## XP_017273644.1 – pyruvate dehydrogenase E1 component subunit alpha, mitochondrial-like in Kryptolebias marmoratus

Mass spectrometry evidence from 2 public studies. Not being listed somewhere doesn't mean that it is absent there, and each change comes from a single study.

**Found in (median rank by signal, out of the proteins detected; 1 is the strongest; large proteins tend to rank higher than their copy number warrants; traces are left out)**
  brain: #170 of 810 (1 study)
  liver: #470 of 800 (1 study)
  forebrain: #730 of 1200 (1 study)